== Mus musculus Heatr5a (HEAT repeat-containing protein 5A) [Q5PRF0] ==

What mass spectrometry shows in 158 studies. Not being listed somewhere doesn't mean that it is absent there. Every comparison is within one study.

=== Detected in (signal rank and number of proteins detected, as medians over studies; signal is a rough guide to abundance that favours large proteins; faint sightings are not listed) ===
Pfa1 cells — no. 760 of 4100 (1 study)
ML-1 cells — no. 1800 of 7000 (1 study)
cortical astrocytes — no. 1800 of 6500 (1 study)
pericytes — no. 1600 of 5000 (1 study)
iKras PDAC cells — no. 1600 of 5100 (1 study)
B16-F10 cells — no. 2000 of 7400 (1 study)
preosteoclasts — no. 1800 of 5600 (1 study)
embryo head — no. 2200 of 7400 (1 study)
liver endothelial cells — no. 1600 of 4100 (1 study)
liver sinusoidal endothelial cells — no. 2100 of 6500 (1 study)
tenocytes — no. 2000 of 6200 (1 study)
epididymal white adipose tissue — no. 2100 of 6700 (2 studies, 1500 to 2800)
intestinal epithelial cells — no. 2400 of 7300 (1 study)
MH22a cells — no. 2300 of 6300 (1 study)
N9 microglia — no. 2300 of 6300 (1 study)
glomeruli — no. 2900 of 9700 (1 study)
KPK cells — no. 1800 of 3700 (1 study)
fetal liver HSPCs — no. 1800 of 3300 (1 study)
right ventricle — no. 2300 of 5100 (1 study)
heart — no. 2200 of 4600 (4 studies, 1700 to 3800)
immortalized bone marrow-derived macrophages — no. 2200 of 4400 (1 study)
bone marrow-derived macrophages — no. 2600 of 6300 (6 studies, 1000 to 3900)
NIH-3T3 cells — no. 2600 of 5800 (4 studies, 2300 to 3500)
skeletal muscle — no. 2300 of 4600 (1 study)
C2C12 cells — no. 2700 of 6100 (2 studies, 2600 to 2800)
left ventricle — no. 2400 of 4900 (1 study)
embryonic fibroblasts — no. 2800 of 6600 (16 studies, middle half 2600 to 3600)
muscle stem cells — no. 2900 of 6900 (1 study)
left atrium — no. 2600 of 5500 (1 study)
MutuDC cells — no. 2800 of 6400 (1 study)
KP-1 cells — no. 2100 of 3600 (1 study)
skin fibroblasts — no. 2600 of 5400 (1 study)
right atrium — no. 2700 of 5500 (1 study)
fibroblasts — no. 2900 of 6400 (2 studies, 2700 to 3100)
testis — no. 3300 of 7800 (4 studies, 540 to 6900)
LLC cells — no. 2800 of 5500 (1 study)
colon epithelial cells — no. 3000 of 6200 (2 studies, 2500 to 3500)
alveolar macrophages — no. 2500 of 4000 (1 study)
lung fibroblasts — no. 3400 of 7100 (1 study)
calvarial osteoblasts — no. 2800 of 4800 (1 study)
mini-oocytes — no. 3100 of 6000 (1 study)
small intestine — no. 3100 of 6000 (2 studies, 2800 to 3500)
embryo — no. 3100 of 5700 (1 study)
microglia — no. 3400 of 6700 (6 studies, 1900 to 5800)
blood progenitor cells — no. 3800 of 8300 (1 study)
quadriceps muscle — no. 2700 of 4000 (1 study)
distal colon — no. 3300 of 6000 (1 study)
NSC-34 cells — no. 3400 of 6300 (1 study)
Hepa 1-6 cells — no. 3800 of 7800 (1 study)
E0771 cells — no. 3400 of 6000 (1 study)
lung adenocarcinoma cells — no. 3300 of 5500 (1 study)
spinal cord neural stem cells — no. 3200 of 5400 (1 study)
spermatogonia — no. 3800 of 7300 (1 study)
primary myoblasts — no. 2900 of 4100 (1 study)
ileum — no. 3500 of 6100 (1 study)
podocytes — no. 3800 of 7400 (1 study)
spinal cord macrophages — no. 4100 of 8400 (1 study)
visceral adipose tissue — no. 4300 of 8700 (1 study)
proximal colon — no. 3500 of 5900 (1 study)
gonadal white adipocytes — no. 4000 of 7600 (1 study)
peritoneal macrophages — no. 3800 of 6800 (1 study)
B cells — no. 3900 of 7100 (2 studies, 3500 to 4400)
CD8+ T cells — no. 4100 of 7700 (2 studies, 3600 to 4600)
bEnd.3 cells — no. 3500 of 5600 (1 study)
spleen — no. 3700 of 6200 (2 studies, 1700 to 5700)
brown adipose tissue — no. 3700 of 6300 (2 studies, 2900 to 4600)
kidney glomerulus — no. 4500 of 8800 (1 study)
cultured microglia — no. 4000 of 7000 (1 study)
subcutaneous adipose tissue — no. 4500 of 8700 (1 study)
anterior presomitic mesoderm — no. 4200 of 7500 (1 study)
embryonic stem cells — no. 4100 of 7200 (4 studies, 3400 to 5500)
somites — no. 4200 of 7500 (1 study)
bone marrow inflammatory monocytes — no. 4000 of 6700 (1 study)
pancreatic cancer cells — no. 4200 of 7100 (1 study)
liver — no. 3900 of 6200 (16 studies, middle half 2900 to 4200)
hepatoma cells — no. 4600 of 8600 (1 study)
lung tumor — no. 3700 of 5500 (1 study)
head — no. 3800 of 5800 (1 study)
cardiac outflow tract — no. 4000 of 6200 (1 study)
IMG microglial cells — no. 4400 of 7700 (2 studies, 4300 to 4600)
hippocampus — no. 4300 of 6800 (1 study)
kidney — no. 4200 of 6700 (4 studies, 1400 to 4900)
LM3 cells — no. 3900 of 5800 (1 study)
sciatic nerve — no. 4400 of 7000 (3 studies, 2200 to 4800)
posterior presomitic mesoderm — no. 4500 of 7400 (1 study)
brain endothelial cells — no. 4500 of 7200 (1 study)
forebrain — no. 4700 of 7600 (1 study)
intestine — no. 4800 of 8000 (1 study)
lung — no. 4600 of 7300 (8 studies, middle half 3500 to 5300)
cortex — no. 4500 of 6700 (1 study)
cytotoxic T cells — no. 4500 of 6600 (1 study)
thoracic aorta — no. 5000 of 7900 (1 study)
stomach — no. 5000 of 7700 (1 study)
spermatocytes — no. 4800 of 7000 (1 study)
colon — no. 5900 of 8800 (3 studies, 4800 to 6100)
brain — no. 6400 of 10000 (2 studies, 6300 to 6400)

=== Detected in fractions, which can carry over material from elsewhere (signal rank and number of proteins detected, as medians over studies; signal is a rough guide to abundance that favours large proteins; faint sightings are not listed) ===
brain endothelial cells, extracellular vesicles — no. 470 of 4900 (1 study)
bone marrow, cytoplasm — no. 680 of 7300 (1 study)
dermal microvascular endothelial cells, extracellular vesicles — no. 600 of 3300 (1 study)
primary myoblasts, cytoplasm — no. 840 of 3800 (1 study)
C2C12 cells, cytoplasm — no. 1900 of 6900 (1 study)

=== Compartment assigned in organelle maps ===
cytoplasm — liver

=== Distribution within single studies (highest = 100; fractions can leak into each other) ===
microglia 100, cultured microglia 65, BV-2 cells 19
liver 100, kidney 97, brain 53

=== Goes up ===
LPS and IL-4 (24 h) vs naive — CD19+ B cells sorted from lymph nodes of adult C57BL/6 mice — 1.7x (n=3)
TLR9 ligand added vs none, in wild-type B cells stimulated with anti-IgM and anti-CD40 — splenic CD23+ B cells from mice, purified and stimulated in vitro — 1.5x (n=4)
TLR9 ligand added vs none, in Rock1 knockout B cells stimulated with anti-IgM and anti-CD40 — splenic CD23+ B cells from mice, purified and stimulated in vitro — 1.3x (n=4)
hepatocyte-specific Atg7 knockout vs control — cytoplasmic fraction of livers from 3-month-old C57BL/6 mice — 1.9x
hepatocyte Atg7 knockout with p62 S351A vs control — cytoplasmic fraction of livers from 3-month-old C57BL/6 mice — 1.8x
bleomycin vs saline, in Vcan heterozygous mice — lung tissue of mice — 3.6x (n=3)
4F mini-oocytes (day 21) vs in vivo fully grown oocytes — oocyte-like cells (mini-oocytes) induced in culture from mouse embryonic stem cells vs fully grown oocytes collected from ovaries of mice — 1.8x (n=3)
8F mini-oocytes (day 21) vs in vivo fully grown oocytes — oocyte-like cells (mini-oocytes) induced in culture from mouse embryonic stem cells vs fully grown oocytes collected from ovaries of mice — 1.6x (n=3)
cerulein-induced acute pancreatitis vs sham — pancreas of mice — 1.8x (n=6)
Pkp2 conditional knockout vs control — right ventricle of mice — 1.3x (n=5)

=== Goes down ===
trametinib plus nintedanib (7 days) vs untreated — secreted proteins in concentrated culture supernatant of mouse 9091 pancreatic cancer cells — quantified only in 9091 control (n=3)
interferon gamma vs untreated — cultured Kras-driven mouse cancer cells (PMXS vector control line) — 1.4x (n=3)
CYLD-deficient vs wild-type, day 3 of reprogramming — mouse embryonic fibroblasts and early iPSC colonies during reprogramming with Yamanaka factors — 1.6x (n=3)
CYLD-deficient vs wild-type, day 4 of reprogramming — mouse embryonic fibroblasts and early iPSC colonies during reprogramming with Yamanaka factors — 1.6x (n=3)
IgE and IL-4 vs untreated — cultured primary mouse mast cells — 1.6x (n=4)
IgE and IL-33 vs untreated — cultured primary mouse mast cells — 1.9x (n=4)
IgE, IL-4 and IL-33 vs untreated — cultured primary mouse mast cells — 2.7x (n=4)
postnatal day 5 vs day 2 — oocytes isolated from mouse ovaries — 1.8x (n=6)
14-week-old vs 4-week-old females — sciatic nerve of C57BL/6J mice — 1.8x (n=3)
zygotene vs leptotene spermatocytes — sorted male germ cells from mouse testis — 2.7x (n=3)

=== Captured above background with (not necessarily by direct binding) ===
SSBP1 antibody vs PABPC1 antibody — antibody-guided proximity-labeling pull-downs from mouse RAW264.7 macrophage cells — 2.9x (n=3)
R3 peptide pull-down vs A3 control peptide pull-down — pull-downs with biotinylated peptides from sciatic nerve axoplasm of mice — quantified only in R3 peptide (n=3)

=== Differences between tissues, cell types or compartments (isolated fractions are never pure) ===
MoVes vs large EVs — extracellular vesicles from mouse 4T1 breast cancer cells — 2.7x lower (n=3)
kidney vs brain — Mus musculus — 1.8x higher (n=2)
liver vs brain — Mus musculus — 1.9x higher (n=2)

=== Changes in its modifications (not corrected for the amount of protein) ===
S1704 phosphorylation (Q5PRF0): dexamethasone vs untreated, both insulin-stimulated — mouse 3T3-L1 adipocytes differentiated in culture — 3.2x lower (n=4)
S1704 phosphorylation (Q5PRF0): dexamethasone vs untreated, both unstimulated — mouse 3T3-L1 adipocytes differentiated in culture — 6x lower (n=4)
S2030 phosphorylation (Q5PRF0): day 3 vs day 1 after plating, Erk1 R84H — mouse NIH3T3 cell clones stably expressing human Erk1 — 2.8x lower (n=3)
S2030 phosphorylation (Q5PRF0): BVD-523 vs no inhibitor, Erk1 R84S, day 3 — mouse NIH3T3 cell clones stably expressing human Erk1 — 2.7x lower (n=3)